Glycine max LOC100792657, NADP-dependent oxidoreductase domain-containing protein

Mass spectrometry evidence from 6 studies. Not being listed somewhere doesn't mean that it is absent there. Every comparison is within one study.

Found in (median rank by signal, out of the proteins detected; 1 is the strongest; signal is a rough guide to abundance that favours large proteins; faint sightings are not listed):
  leaf	#560 of 4500 (2 studies, 140 to 980)
  root	#1100 of 5500 (1 study)
  alternative protein food	#1100 of 4300 (1 study)
  tofu	#760 of 1300 (1 study)
  seed	#2200 of 3500 (1 study)